# Ncoa1 (Nuclear receptor coactivator) in Rattus norvegicus [A0A0G2JZG4]

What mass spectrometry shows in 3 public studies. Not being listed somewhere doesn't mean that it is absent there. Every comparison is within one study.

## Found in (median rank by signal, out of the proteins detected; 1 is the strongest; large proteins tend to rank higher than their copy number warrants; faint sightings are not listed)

cerebellum molecular layer: rank 2700 of 5100 (1 study)
cerebellar white matter: rank 3300 of 4900 (1 study)
INS-1E cells: rank 5700 of 10000 (1 study)

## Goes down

Tbx18 transduction vs GFP transduction, in neonatal rat ventricular myocytes in culture: 1.4-fold (n=5)